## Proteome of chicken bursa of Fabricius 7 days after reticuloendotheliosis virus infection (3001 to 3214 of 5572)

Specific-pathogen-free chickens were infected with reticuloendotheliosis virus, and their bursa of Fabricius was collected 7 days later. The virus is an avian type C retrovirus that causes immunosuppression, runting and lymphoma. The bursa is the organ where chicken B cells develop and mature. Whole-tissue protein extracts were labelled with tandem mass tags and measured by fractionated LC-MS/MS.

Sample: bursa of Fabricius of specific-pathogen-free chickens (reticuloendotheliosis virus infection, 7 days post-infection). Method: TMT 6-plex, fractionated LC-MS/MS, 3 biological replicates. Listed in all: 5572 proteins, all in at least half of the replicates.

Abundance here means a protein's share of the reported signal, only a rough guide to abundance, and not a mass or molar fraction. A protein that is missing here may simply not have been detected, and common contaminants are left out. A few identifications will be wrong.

| Gene | Name | Abundance (ppm) | Found in |
| --- | --- | --- | --- |
| RBM47 | RNA binding motif protein 47 | 69 | 3/3 |
| CPPED1 | Metallophos domain-containing protein | 69 | 3/3 |
| RIOK1 | RIO kinase 1 | 69 | 2/3 |
| MRPS30 | p52 pro-apototic protein(predicted) | 69 | 3/3 |
| C5H14orf1 | Putative ergosterol biosynthetic protein 28 isoform X1(predicted) | 69 | 3/3 |
| ZNRF2 | Zinc and ring finger 2 | 69 | 3/3 |
| SMARCD1 | SWI/SNF related, matrix associated, actin dependent regulator of chromatin, subfamily d, member 1 | 69 | 3/3 |
| TM9SF4 | Transmembrane 9 superfamily member | 68 | 3/3 |
| NCBP3 | Nuclear cap-binding protein subunit 3 | 68 | 3/3 |
| NR2F2 | COUP transcription factor 2 | 68 | 3/3 |
| ECE-1 | Endothelin converting enzyme-1 | 68 | 3/3 |
| BCAP29 | Endoplasmic reticulum transmembrane protein | 68 | 3/3 |
| PGP | Glycerol-3-phosphate phosphatase | 68 | 3/3 |
| CSNK1E | Casein kinase I isoform epsilon | 68 | 3/3 |
| PAXIP1 | PAX interacting protein 1 | 68 | 3/3 |
| ERCC3 | General transcription and DNA repair factor IIH helicase/translocase subunit XPB | 68 | 3/3 |
| UFM1 | Ubiquitin-fold modifier 1 | 68 | 3/3 |
| BCCIP | Protein BCCIP homolog | 68 | 3/3 |
| PHF2 | PHD finger protein 2 | 68 | 3/3 |
| ELF1 | ETS domain-containing protein | 68 | 3/3 |
| HECTD3 | E3 ubiquitin-protein ligase HECTD3(predicted) | 68 | 3/3 |
| CCDC50 | Coiled-coil domain-containing protein 50 | 68 | 3/3 |
| RABL3 | Rab-like protein 3 | 68 | 3/3 |
| CRYZL1 | Crystallin zeta like 1 | 68 | 3/3 |
| TAF7 | TAFII55_N domain-containing protein | 68 | 3/3 |
| NOTCH2 | Notch receptor 2(predicted) | 68 | 3/3 |
| INTS6L | Integrator complex subunit 6 like | 68 | 3/3 |
| OARD1 | Macro domain-containing protein | 68 | 3/3 |
| CGNL1 | Cingulin like 1 | 68 | 3/3 |
| NLE1 | Notchless homolog 1 | 68 | 3/3 |
| TUBA4B | Tubulin alpha chain | 68 | 3/3 |
| FHOD1 | Formin homology 2 domain containing 1(predicted) | 68 | 3/3 |
| S100A10 | Protein S100-A10 | 68 | 3/3 |
| FETUB | Fetuin B(predicted) | 68 | 3/3 |
| SRFBP1 | Serum response factor binding protein 1 | 67 | 2/3 |
| UTP18 | UTP18 small subunit processome component | 67 | 3/3 |
| LOC112530170 | SEC63 domain-containing protein | 67 | 3/3 |
| ISLR | Immunoglobulin superfamily containing leucine rich repeat | 67 | 3/3 |
| CEP192 | Centrosomal protein 192 | 67 | 3/3 |
| FAAH2 | Fatty acid amide hydrolase 2 | 67 | 3/3 |
| COMMD5 | COMM domain-containing protein | 67 | 3/3 |
| DENND2D | DENN domain containing 2D | 67 | 3/3 |
| LLGL2 | LLGL scribble cell polarity complex component 2 | 67 | 3/3 |
| PSMD5 | Proteasome 26S subunit, non-ATPase 5(predicted) | 67 | 3/3 |
| RBM15B | RNA binding motif protein 15B | 67 | 3/3 |
| CTSG | Peptidase S1 domain-containing protein | 67 | 3/3 |
| GNPDA1 | Glucosamine-6-phosphate isomerase | 67 | 3/3 |
| HPS5 | Hermansky-Pudlak syndrome 5 protein homolog | 67 | 3/3 |
| TPPP3 | Tubulin polymerization promoting protein family member 3 | 67 | 3/3 |
| LAMTOR5 | Ragulator complex protein LAMTOR5 (Fragment)(predicted) | 67 | 3/3 |
| RBM33 | RNA binding motif protein 33 | 67 | 3/3 |
| ARID4B | AT-rich interaction domain 4B | 67 | 3/3 |
| KIAA1671 | Tankyrase_bdg_C domain-containing protein | 66 | 3/3 |
| AHCYL2 | Adenosylhomocysteinase like 2 | 66 | 3/3 |
| GPS1 | PCI domain-containing protein | 66 | 3/3 |
| TOR1B | Torsin family 1 member B | 66 | 3/3 |
| MYO6 | Unconventional myosin-VI | 66 | 3/3 |
| QSOX1 | Sulfhydryl oxidase 1 | 66 | 3/3 |
| LRIF1 | Ligand dependent nuclear receptor interacting factor 1 | 66 | 3/3 |
| NFS1 | Aminotran_5 domain-containing protein | 66 | 3/3 |
| L3MBTL2 | FCS-type domain-containing protein | 66 | 3/3 |
| LOC396098 | B6.1(predicted) | 66 | 3/3 |
| ZNF622 | Cytoplasmic 60S subunit biogenesis factor ZNF622 | 66 | 3/3 |
| FSTL1 | Follistatin like 1(predicted) | 66 | 3/3 |
| P4HA2 | Prolyl 4-hydroxylase subunit alpha-2 | 66 | 3/3 |
| RYBP | RING1 and YY1 binding protein | 66 | 3/3 |
| ARVCF | ARVCF(predicted) | 66 | 3/3 |
| PIK3R4 | Phosphoinositide-3-kinase regulatory subunit 4 | 66 | 3/3 |
| MEMO1 | Mediator of cell motility 1(predicted) | 66 | 3/3 |
| CPSF4 | Cleavage and polyadenylation specific factor 4(predicted) | 66 | 3/3 |
| RDH10 | Retinol dehydrogenase 10(predicted) | 66 | 3/3 |
| GLRX5 | Glutaredoxin domain-containing protein | 66 | 3/3 |
| BRMS1L | Breast cancer metastasis-suppressor 1-like protein | 66 | 3/3 |
| TAOK1 | TAO kinase 1 | 66 | 3/3 |
| NAA25 | TPR_REGION domain-containing protein | 66 | 3/3 |
| CBX8 | Chromobox 8 | 66 | 3/3 |
| AURKB | Aurora kinase A | 65 | 3/3 |
| ARHGAP12 | Rho GTPase activating protein 12 | 65 | 3/3 |
| EIF6 | Eukaryotic translation initiation factor 6 | 65 | 3/3 |
| DNM1 | Dynamin 1 | 65 | 3/3 |
| CHCHD3 | MICOS complex subunit | 65 | 3/3 |
| SMG5 | PINc domain-containing protein | 65 | 3/3 |
| COX5A | Cytochrome c oxidase subunit 5A | 65 | 3/3 |
| CD200 | CD200 molecule(predicted) | 65 | 3/3 |
| CUX1 | CASP_C domain-containing protein | 65 | 3/3 |
| NCSTN | Ncstrn_small domain-containing protein | 65 | 3/3 |
| CCNA2 | Cyclin-A2 | 65 | 3/3 |
| WDR92 | WD_REPEATS_REGION domain-containing protein | 65 | 3/3 |
| BRCA2 | Tower domain-containing protein | 65 | 3/3 |
| VAV3 | GDP/GTP exchange factor VAV3(predicted) | 65 | 3/3 |
| BAG1 | BCL2 associated athanogene 1(predicted) | 65 | 3/3 |
| MAP7D1 | MAP7 domain containing 1 | 65 | 3/3 |
| AOC3 | Amine oxidase | 65 | 3/3 |
| ANAPC4 | Anaphase promoting complex subunit 4 | 65 | 3/3 |
| F1NJ24 | ATPase copper transporting alpha | 65 | 3/3 |
| ARSB | Arylsulfatase B | 65 | 3/3 |
| ZNF687 | Zinc finger protein 687 | 65 | 3/3 |
| PDCD2 | Dihydroxyacetone phosphate acyltransferase | 65 | 3/3 |
| COPS2 | PCI domain-containing protein | 65 | 3/3 |
| NARFL | Fe_hyd_SSU domain-containing protein | 64 | 3/3 |
| SP4 | Sp4 transcription factor | 64 | 3/3 |
| GPR107 | G protein-coupled receptor 107(predicted) | 64 | 3/3 |
| DHODH | Dihydroorotate dehydrogenase (quinone), mitochondrial | 64 | 3/3 |
| ITIH5 | Inter-alpha-trypsin inhibitor heavy chain 5 | 64 | 3/3 |
| ACTR8 | Actin-related protein 8 | 64 | 3/3 |
| MED20 | Mediator of RNA polymerase II transcription subunit 20 | 64 | 3/3 |
| METTL18 | Methyltransferase like 18 | 64 | 3/3 |
| CGGBP1 | CGG triplet repeat binding protein 1 | 64 | 3/3 |
| DPP7 | Dipeptidyl peptidase 7 | 64 | 3/3 |
| DCK | Deoxycytidine kinase | 64 | 3/3 |
| EPS8 | Epidermal growth factor receptor pathway substrate 8 | 64 | 3/3 |
| ETS1 | Transforming protein p54/c-ets-1 | 64 | 3/3 |
| SGK3 | Non-specific serine/threonine protein kinase | 64 | 3/3 |
| TEX10 | Testis-expressed protein 10 homolog | 64 | 3/3 |
| C33H12orf10 | Chromosome 12 open reading frame 10 | 64 | 3/3 |
| SLC2A3 | Solute carrier family 2, facilitated glucose transporter member 3 | 64 | 2/3 |
| LOC107050351 | Aldedh domain-containing protein | 64 | 3/3 |
| VPS4A | Vacuolar protein sorting-associated protein 4A(predicted) | 64 | 3/3 |
| LAMP2 | Lysosome-associated membrane glycoprotein 2 | 64 | 2/3 |
| GGA2 | Golgi associated, gamma adaptin ear containing, ARF binding protein 2(predicted) | 64 | 3/3 |
| GEM | Gem(predicted) | 64 | 3/3 |
| ATP5L | ATP synthase subunit | 64 | 3/3 |
| PDE6D | Retinal rod rhodopsin-sensitive cGMP 3,5-cyclic phosphodiesterase subunit delta | 64 | 3/3 |
| CKI | Beta-1,4-galactosyltransferase | 64 | 3/3 |
| CMAS | Cytidine monophosphate N-acetylneuraminic acid synthetase | 64 | 3/3 |
| MRPL1 | Mitochondrial ribosomal protein L1 | 64 | 3/3 |
| WAC | WW domain containing adaptor with coiled-coil | 64 | 3/3 |
| CASC3 | CASC3 exon junction complex subunit | 64 | 3/3 |
| DNAJC3 | DnaJ homolog subfamily C member 3 | 64 | 3/3 |
| CLN5 | Ceroid-lipofuscinosis neuronal protein 5(predicted) | 64 | 3/3 |
| MKL1 | Myocardin related transcription factor A | 64 | 3/3 |
| F1NPK2 | Rod_C domain-containing protein | 64 | 3/3 |
| PIK3C2B | Phosphatidylinositol-4-phosphate 3-kinase catalytic subunit type 2 beta | 63 | 3/3 |
| E1C765 | Nuclear receptor binding SET domain protein 2(predicted) | 63 | 3/3 |
| TCIRG1 | V-type proton ATPase subunit a | 63 | 3/3 |
| POLE3 | CBFD_NFYB_HMF domain-containing protein | 63 | 3/3 |
| ERMP1 | Endoplasmic reticulum metallopeptidase 1 | 63 | 3/3 |
| TAPBPL | TAP binding protein like(predicted) | 63 | 3/3 |
| BACH2 | BTB domain and CNC homolog 2 | 63 | 3/3 |
| TRMT5 | tRNA (guanine(37)-N1)-methyltransferase | 63 | 3/3 |
| WDR48 | WD repeat-containing protein 48 | 63 | 3/3 |
| RPP38 | Ribosomal_L7Ae domain-containing protein | 63 | 3/3 |
| MRPL22 | Mitochondrial ribosomal protein L22 | 63 | 3/3 |
| AARS2 | AA_TRNA_LIGASE_II_ALA domain-containing protein | 63 | 3/3 |
| FYB | FYN binding protein 1(predicted) | 63 | 3/3 |
| PPIL4 | Peptidyl-prolyl cis-trans isomerase | 63 | 3/3 |
| LRWD1 | Leucine rich repeats and WD repeat domain containing 1 | 63 | 3/3 |
| PCASP2 | Mucosa-associated lymphoid tissue lymphoma translocation protein 1-like(predicted) | 63 | 3/3 |
| TAF4 | TATA-box binding protein associated factor 4 | 63 | 3/3 |
| BF1 | MHC class I alpha chain 1 | 63 | 3/3 |
| MRPS25 | L51_S25_CI-B8 domain-containing protein | 63 | 3/3 |
| A0A3Q2UEF8 | RNA binding motif protein 10(predicted) | 63 | 3/3 |
| CPQ | Peptidase_M28 domain-containing protein | 63 | 3/3 |
| LOC100857659 | IF rod domain-containing protein | 63 | 3/3 |
| LOC112533016 | YqaJ domain-containing protein | 63 | 3/3 |
| ARFGAP1 | Arf-GAP domain-containing protein | 63 | 3/3 |
| TAF5 | Transcription initiation factor TFIID subunit 5(predicted) | 62 | 3/3 |
| SPATA20 | Spermatogenesis associated 20 | 62 | 3/3 |
| GTF2E1 | General transcription factor IIE subunit 1 | 62 | 3/3 |
| ZNF451 | Zinc finger protein 451 | 62 | 3/3 |
| LOC107056412 | Coiled-coil domain-containing protein 86 (Fragment)(predicted) | 62 | 3/3 |
| NF1 | Neurofibromin | 62 | 3/3 |
| MRPS17 | 28S ribosomal protein S17, mitochondrial(predicted) | 62 | 3/3 |
| HDAC3 | Histone deacetylase 3 | 62 | 3/3 |
| SMAD2Z | Mothers against decapentaplegic homolog | 62 | 3/3 |
| DVL2 | Dishevelled segment polarity protein 3 | 62 | 3/3 |
| CRYM | Crystallin mu | 62 | 3/3 |
| FAHD2A | Fumarylacetoacetate hydrolase domain containing 2A | 62 | 3/3 |
| FAM65A | RHO family interacting cell polarization regulator 1 | 62 | 3/3 |
| FOCAD | DUF3730 domain-containing protein | 62 | 3/3 |
| PDDC1 | Parkinson disease 7 domain-containing protein 1(predicted) | 62 | 3/3 |
| SMC1B | Structural maintenance of chromosomes protein | 62 | 3/3 |
| F1NEV6 | GCFC domain-containing protein | 62 | 3/3 |
| RPS21 | 40S ribosomal protein S21 | 62 | 3/3 |
| Dsn1/Q9H410 | Dsn1 protein | 62 | 3/3 |
| PHLDB2 | Pleckstrin homology like domain family B member 2 | 62 | 3/3 |
| ATF2 | Cyclic AMP-dependent transcription factor ATF-2 | 62 | 3/3 |
| MIOS | Meiosis regulator for oocyte development | 62 | 3/3 |
| REEP5 | Receptor expression-enhancing protein | 62 | 3/3 |
| GALM | Aldose 1-epimerase | 62 | 3/3 |
| SPPL2A | PA domain-containing protein | 61 | 3/3 |
| MRPL38 | Mitochondrial ribosomal protein L38(predicted) | 61 | 3/3 |
| CYRIA | CYFIP-related Rac1 interactor A | 61 | 3/3 |
| TDP1 | Tyrosyl-DNA phosphodiesterase 1 | 61 | 3/3 |
| RHOF | Rho-related GTP-binding protein RhoF(predicted) | 61 | 3/3 |
| DCPS | Decapping enzyme, scavenger | 61 | 3/3 |
| EBAG9 | Estrogen receptor binding site associated antigen 9(predicted) | 61 | 3/3 |
| NFYB | Nuclear transcription factor Y subunit beta | 61 | 3/3 |
| A0A3Q2U5M8 | Ig-like domain-containing protein | 61 | 2/3 |
| SYNE3 | Spectrin repeat containing nuclear envelope family member 3 | 61 | 3/3 |
| PINLYP | Phospholipase A2 inhibitor 25 kDa subunit (Fragment)(predicted) | 61 | 3/3 |
| RGCC | Regulator of cell cycle | 61 | 3/3 |
| PAXBP1 | PAX3 and PAX7 binding protein 1 | 61 | 3/3 |
| TSPO | Translocator protein(predicted) | 61 | 3/3 |
| MAP1A | Microtubule associated protein 1A | 61 | 3/3 |
| CAPN2 | Calpain-2 catalytic subunit | 61 | 3/3 |
| TSN | Translin | 61 | 3/3 |
| MITD1 | Microtubule interacting and trafficking domain containing 1 | 61 | 3/3 |
| TIMP2 | Metalloproteinase inhibitor 2 | 61 | 3/3 |
| A0A1D5PZM0 | SH3 domain-containing protein(predicted) | 61 | 3/3 |
| NUDT14 | Nudix hydrolase domain-containing protein | 61 | 3/3 |
| GPC1 | Glypican-1 | 61 | 3/3 |
| SCAMP2 | Secretory carrier-associated membrane protein | 60 | 2/3 |
| RECQL5 | RecQ5 helicase(predicted) | 60 | 3/3 |
| ZBTB7A | Zinc finger and BTB domain-containing protein 7A | 60 | 3/3 |
| TPTE | Phosphatidylinositol 3,4,5-trisphosphate 3-phosphatase TPTE2 (Fragment)(predicted) | 60 | 3/3 |
| RALA | RAS like proto-oncogene A | 60 | 3/3 |
| PBXIP1 | PBX homeobox interacting protein 1 | 60 | 3/3 |
| FAM208A | Transcription activation suppressor | 60 | 3/3 |
| NOL7 | Nucleolar protein 7 | 60 | 3/3 |
| EIF2B1 | Eukaryotic translation initiation factor 2B subunit alpha | 60 | 3/3 |
| A0A3Q2TZ58 | Rho-GAP domain-containing protein | 60 | 3/3 |
| A0A3Q2U989 | Phosphoribosylformylglycinamidine synthase(predicted) | 60 | 3/3 |
| DIS3L | DIS3 like exosome 3-5 exoribonuclease | 60 | 3/3 |